**Adenine deaminase (PP_0591), Pseudomonas putida [Q88QA3]**

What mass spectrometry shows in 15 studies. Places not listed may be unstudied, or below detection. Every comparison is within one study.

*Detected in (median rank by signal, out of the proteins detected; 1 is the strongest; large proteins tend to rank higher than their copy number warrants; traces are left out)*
• cultured cells  #800 of 2000 (15 studies, middle half 620 to 890)

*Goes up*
• gacA deletion vs parent strain — engineered Pseudomonas putida KT2440 strain 2162 cells — 1.6× (n=4)
• L-malate added to D-alanine vs D-alanine alone — engineered Pseudomonas putida KT2440 strain grown in M9 minimal medium — 1.9× (n=3)
• 24 h vs 8 h in tubes — Pseudomonas putida KT2440 engineered strain 2595 — 1.7× (n=3)
• 48 h vs 8 h in tubes — Pseudomonas putida KT2440 engineered strain 2595 — 1.6× (n=3)
• CRISPRi PP_0368+PP_0528+PP_0812 vs control strain — Pseudomonas putida KT2440 CRISPRi strains engineered for isoprenol production — 1.5× (n=3)
• CRISPRi PP_0368+PP_0751+PP_0812 vs control strain — Pseudomonas putida KT2440 CRISPRi strains engineered for isoprenol production — 1.7× (n=3)
• CRISPRi PP_0368+PP_0812+PP_0814 vs control strain — Pseudomonas putida KT2440 CRISPRi strains engineered for isoprenol production — 1.5× (n=3)
• CRISPRi PP_0812+PP_0813 vs control strain — Pseudomonas putida KT2440 CRISPRi strains engineered for isoprenol production — 1.6× (n=3)
• CRISPRi PP_0812+PP_2136 vs control strain — Pseudomonas putida KT2440 CRISPRi strains engineered for isoprenol production — 1.5× (n=3)

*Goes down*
• p-coumarate added to D-alanine and L-malate vs D-alanine and L-malate alone — engineered Pseudomonas putida KT2440 strain grown in M9 minimal medium — 1.6× (n=3)
• isoprenol vs no isoprenol — Pseudomonas putida KT2440 strain HGL0640 cultured in M9 glucose medium — 1.6× (n=3)
• acetate vs glucose as carbon source — Pseudomonas putida KT2440 wild-type strain cultures — 2.7× (n=3)
• gacA E197K and fabB L77P double mutant vs parental strain, both grown in 100 mM acetate — genome-reduced Pseudomonas putida KT2440 SEM1.4 cells grown on acetate minimal medium — 2.1× (n=4)